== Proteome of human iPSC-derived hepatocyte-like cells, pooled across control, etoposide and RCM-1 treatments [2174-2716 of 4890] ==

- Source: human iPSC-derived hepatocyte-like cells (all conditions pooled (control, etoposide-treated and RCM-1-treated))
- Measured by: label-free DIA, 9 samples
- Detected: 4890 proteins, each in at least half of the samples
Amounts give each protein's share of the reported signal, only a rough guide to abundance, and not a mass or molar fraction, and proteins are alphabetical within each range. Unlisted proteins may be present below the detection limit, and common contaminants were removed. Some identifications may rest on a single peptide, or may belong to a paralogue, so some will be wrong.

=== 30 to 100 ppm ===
- ABCA1
- ABCC1
- ABHD16A
- ACAD11
- ACOT4
- ACOT8
- ACSF2
- ACSS2
- ADAM9
- ADK
- ADSL
- AFDN
- AGFG1
- AGMAT
- AGPAT1
- AGT
- AGTRAP
- ALAD
- ALDH1B1
- ALDH5A1
- ALG11
- ALG6
- AMDHD2
- AP1M2
- AP1S1
- AP3S1
- APPL1
- AQP3
- ARFGAP1
- ARFGEF2
- ARHGAP17
- ARHGEF16
- ARL15
- ARMCX3
- ARSB
- ASGR1
- ATAD3B
- ATP6V1F
- ATP7B
- BAK1
- BDNF
- BPHL
- BPNT2
- BRIX1
- BST1
- CADM1
- CAVIN1
- CCAR1
- CD81
- CDC42BPB
- CDK11B
- CDK5RAP3
- CEACAM1
- CENPV
- CHD4
- CHMP2B
- CHTOP
- CLCC1
- CMTM6
- CNOT1
- COASY
- COL5A2
- CPPED1
- CRISPLD2
- CRKL
- CSRP1
- CST3
- CTCF
- CTNNBL1
- CUL1
- CYB5R2
- CYBC1
- CYGB
- CYSTM1
- CZIB
- DAB2
- DAGLB
- DCTN4
- DCUN1D1
- DDX18
- DDX23
- DDX25
- DDX42
- DDX46
- DEGS1
- DHRS4L1
- DIPK2A
- DNAJB9
- DNAJC11
- DNAJC13
- DRAP1
- DRG1
- ECSIT
- EDC4
- EDNRB
- EEF1E1
- EFHD1
- EIF1AY/EIF1AX
- EIF2A
- EIF4E1B
- ELP1
- EMC2
- EMC3
- EPB41L2
- EPB41L5
- EXOC2
- EXOC3
- EXOC5
- EXOC7
- FARSA
- FBLN1
- FBLN5
- FCGRT
- FDXR
- FKBP8
- FMR1
- FUNDC2
- GDF15
- GET4
- GLIPR2
- GLRX5
- GMPR2
- GNB4
- GNL3
- GOLGA2
- GOLGA3
- GPAA1
- GPR89A/GPR89B
- GPX4
- GSTM2
- GSTT1
- HBG2
- HCFC1
- HDAC2
- HDHD5
- HEBP2
- HEPH
- HMGB2
- HPRT1
- HSPA13
- HSPB6
- HTRA2
- ICAM1
- IGFBP7
- IGSF1
- IMPA1
- IPO4
- IPO9
- ITGB5
- IVL
- KANK1
- KGD4
- KLHL7
- KYNU
- LAMB2
- LIN28B
- LLGL1
- LPGAT1
- LPP
- LRBA
- LRP10
- LSM1
- LZIC
- MAN1A1
- MAP2K4
- MAVS
- MFSD10
- MGAT1
- MIX23
- MMS19
- MOB4
- MRPL19
- MRPL58
- MRPS17
- MRPS21
- MRPS34
- MRPS9
- MT-ND2
- MTA2
- MTX2
- MVK
- NAXD
- NCBP1
- NDUFA8
- NDUFAF4
- NDUFB3
- NDUFB9
- NEDD8
- NES
- NHLRC3
- NLN
- NOP2
- NPNT
- NSUN2
- NT5DC1
- NUP160
- NUP43
- NUP54
- NUP85
- NUP88
- ODR4
- OPA1
- OS9
- OSBPL11
- OSTF1
- OSTM1
- PALM2AKAP2
- PALS1
- PALS2
- PCYT1A
- PDCD5
- PDPR
- PDZK1
- PES1
- PEX11B
- PEX19
- PIEZO1
- PIGK
- PIGT
- PLCD1
- PLPBP
- PLPP3
- PMM2
- PMPCB
- PNN
- POGLUT2
- POGLUT3
- POLR2L
- PPCS
- PPM1B
- PPME1
- PPP4R1
- PRKAG1
- PRKCD
- PRKCI
- PROCR
- PRSS23
- PSMD9
- PTGES2
- PTMA
- PTRH2
- QSOX1
- RABIF
- RAD50
- RAE1
- RANBP2
- RBM3
- RBM8A
- RCC2
- RDH14
- RELA
- RELL1
- RHPN2
- RNMT
- RPA1
- RPA3
- RPL37
- RPL7L1
- RPRD1B
- RRM2B
- RRS1
- SAP18
- SCYL1
- SDK2
- SEC11C
- SEH1L
- SERINC1
- SF1
- SFTPD
- SKIC8
- SLC12A4
- SLC12A7
- SLC15A2
- SLC26A2
- SLC35F6
- SLC37A4
- SLC5A12
- SLC6A6
- SLC7A7
- SLK
- SMAP
- SMAP1
- SMARCA4
- SMARCE1
- SMPDL3A
- SNRNP70
- SNUPN
- SNX27
- SORT1
- SRRM2
- SRSF5
- STAT3
- STX5
- SWAP70
- TACO1
- TAPBP
- TBC1D4
- TBCB
- TCERG1
- TEX10
- TIGAR
- TMEM192
- TMTC3
- TNC
- TNKS
- TOMM7
- TOP1
- TOR1A
- TPBG
- TRAPPC5
- TXLNA
- U2SURP
- UBA2
- UBA3
- UBE2D1/UBE2D4
- UBE2V2
- UBQLN2
- UFD1
- UGT2A2
- UMPS
- UNC45A
- UPF1
- UQCR11
- USP46
- USP7
- USP9X
- VAMP7
- VAMP8
- VMP1
- VTI1B
- WDFY1
- WDR18
- WDR81
- WLS
- XPO7
- XPOT
- XPR1
- YARS2
- YIPF4
- YIPF6
- ZPR1

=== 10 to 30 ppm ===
- AASDHPPT
- ABCD1
- ABCE1
- ABHD14B
- ACOT2
- AKAP12
- AKR1B10
- ALDH16A1
- APOO
- ARFIP1
- ARHGEF1
- ASCC1
- BAIAP2
- BHMT
- CARMIL1
- CCDC25
- CCNY
- CDC5L
- CDK5
- CEBPZ
- CERS4
- CERT1
- CHMP3
- CHMP6
- CLPX
- CNPY3
- COBLL1
- CPSF3
- CRELD2
- CTPS2
- CUL3
- CUL5
- CYFIP2
- DCTN1
- DDX27
- DNAJA3
- DNAJC1
- DNAJC7
- DNAJC9
- DTYMK
- EBNA1BP2
- ENTPD4
- ERGIC2
- EXOC1
- EXOC4
- EXOC6B
- F13A1
- FAM107B
- FAM114A2
- FAM120A
- FAM50A
- FAP
- FBLN2
- FBXO22
- FDX1
- FILIP1L
- FN3K
- FNBP1L
- FZD5
- GCA
- GCLM
- GFUS
- GIPC1
- GNL1
- GNPAT
- GOLM1
- GOPC
- GTF2I
- GUK1
- HARS2
- HDHD2
- HMGN1
- HMGN2/HMGN3
- HS2ST1
- HSPBP1
- IL6ST
- JPT2
- KANSL1L
- KCT2
- KIAA1217
- KIF2A
- KPNA4
- LAMTOR2
- LANCL1
- LAS1L
- LEMD3
- LNPK
- LRRC1
- LUZP1
- MIA3
- MMAB
- MMP2
- MPDZ
- MPV17
- MRPL11
- MRPL24
- MRPS14
- MRPS16
- MRPS2
- MRPS27
- MRPS6
- MRTO4
- MSI2
- MT-ND4
- MTHFD2
- MTX1
- MYG1
- MYO1E
- NAE1
- NASP
- NDUFA2
- NHLRC2
- NIFK
- NOLC1
- NOP10
- NUMA1
- NUMB
- NUP133
- NXF1
- PCYOX1L
- PDE5A
- PDP1
- PDPK1
- PLRG1
- POGLUT1
- PPFIBP2
- PPM1G
- PPP1R14B
- PPP4C
- PROS1
- PRPF31
- PTP4A1
- PUF60
- PWP1
- PXN
- PYCR2
- QKI
- RAB23
- RAB33B
- RAB3GAP2
- RAB43
- RBBP4
- RBM17
- RCOR2
- REEP3
- RGN
- RMDN3
- RNF13
- ROCK1
- RPA2
- RSU1
- SART3
- SERPINE1
- SGTA
- SHPK
- SHROOM1
- SLC26A11
- SLC2A5
- SLC33A1
- SLC37A3
- SLC38A7
- SLC67A1
- SMARCA1
- SMPD1
- SNX8
- SPAG9
- SPART
- SRSF11
- STAM2
- STAU1
- STK24
- SUMO2
- SUPV3L1
- SYNM
- TCEA1
- THEM6
- THOC3
- THUMPD1
- TIMP3
- TIPRL
- TJP1
- TMEM41B
- TMEM59
- TNFAIP8
- TRAPPC4
- TRAV4
- TXNDC9
- TXNL1
- UBE2Z
- UBFD1
- UCHL5
- UFC1
- USP24
- USP47
- VPS13C
- VPS16
- VPS45
- VPS4A
- VWA5A
- WASHC4
- ZC3HAV1
- ZFR